== upf1 (ATP-dependent helicase upf1) in Schizosaccharomyces pombe ==

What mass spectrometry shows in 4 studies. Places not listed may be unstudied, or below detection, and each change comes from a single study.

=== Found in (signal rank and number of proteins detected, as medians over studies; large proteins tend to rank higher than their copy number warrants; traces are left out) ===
  cultured cells; no. 750 of 3000 (2 studies, 410 to 1100)

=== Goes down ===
  Schizosaccharomyces pombe whole-cell lysates | phosphate-free medium for 8 h vs before starvation | 1.3×
  Schizosaccharomyces pombe whole-cell lysates | phosphate-free medium for 12 h vs before starvation | 1.5×
  Schizosaccharomyces pombe whole-cell lysates | phosphate-free medium for 24 h vs before starvation | 1.9×
  culture medium of Schizosaccharomyces pombe cells grown in defined synthetic medium for 12 h | phosphate starvation for 12 h vs phosphate-replete medium | 2.3× (n=3)